**Thsd4, Thrombospondin type-1 domain-containing protein 4 in Rattus norvegicus [A0A8I6AN95]**

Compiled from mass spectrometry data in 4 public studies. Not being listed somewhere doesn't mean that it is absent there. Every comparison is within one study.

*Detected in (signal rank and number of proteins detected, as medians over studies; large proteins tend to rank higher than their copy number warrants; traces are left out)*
heart; #2300 of 4600 (1 study)
neurointermediate lobe of pituitary; #4100 of 6800 (1 study)
INS-1E cells; #6400 of 10000 (1 study)

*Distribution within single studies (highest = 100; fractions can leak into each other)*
fractions of INS-1E cells: nucleus 100, membranes 34, whole 23

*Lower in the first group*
neonatal rat ventricular myocytes in culture; Tbx18 transduction vs GFP transduction: 2.1x (n=5)

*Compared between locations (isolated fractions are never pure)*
Rattus norvegicus INS-1E cells; nucleus vs total lysate: 3.8x higher (n=3)